== Organic acids and bile acids in faeces of young men living on the Chengdu plain (Homo sapiens), negative-ion targeted panel ==

Stool came from young adult men living at low altitude on the Chengdu plain, who were the control group for classmates who moved to the Tibetan plateau. Faecal extracts were measured with a targeted triple-quadrupole LC-MS/MS method in negative ion mode. This mode picks up carboxylic acids, including bile acids, central-carbon intermediates and phenolic acids made when gut bacteria break down dietary polyphenols.

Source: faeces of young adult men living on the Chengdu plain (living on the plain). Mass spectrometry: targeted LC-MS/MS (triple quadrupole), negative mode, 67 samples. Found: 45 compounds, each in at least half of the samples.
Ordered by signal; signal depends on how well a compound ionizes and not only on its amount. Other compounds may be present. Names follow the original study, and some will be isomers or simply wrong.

rank	molecule
1	3-Hydroxyphenylpropionic acid or 2-Hydroxy-2-phenylpropanoic acid
2	Deoxycholic acid
3	p-Hydroxyphenylpropionic acid
4	Azelaic acid
5	N-Acetylglutamic acid
6	Succinic acid
7	Methylmalonic acid
8	Glutaric acid
9	Cholic acid
10	4-Hydroxybenzoic acid
11	3-Hydroxybenzoic acid
12	Phenyllactic acid
13	Sebacic acid
14	Lithocholic acid
15	Chenodeoxycholic acid or Ursodeoxycholic acid
16	Citric acid
17	Isocitric acid
18	Glucose 6-phosphate
19	Malic acid
20	Malonic acid
21	Lactic acid
22	Docosahexaenoic acid
23	Glycocholic acid
24	Uridine
25	Caffeic acid
26	4-Hydroxyphenylacetic acid
27	Deoxyinosine
28	p-Coumaric acid
29	Gluconic acid
30	Citramalic acid
31	N-Acetyltryptophan
32	Phenylpropionic acid
33	2-Oxoglutaric acid
34	Fructose
35	Oxalic acid
36	Dihydroxyacetone phosphate
37	Glucose
38	Taurochenodeoxycholic acid or Taurodeoxycholic acid
39	Glycochenodeoxycholic acid
40	Phenylpyruvic acid
41	Vanillic acid
42	Maleic acid or Fumaric acid
43	Pyruvic acid
44	Taurocholic acid
45	Rosmarinic acid

Microbial phenolic acids such as hydroxyphenylpropionic acids lead the list; these come from bacterial breakdown of dietary flavonoids and other polyphenols. The secondary bile acid deoxycholic acid, formed by bacterial 7α-dehydroxylation, ranks well above its parent cholic acid. Taurine- and glycine-conjugated bile acids are low, consistent with bacterial deconjugation in the colon.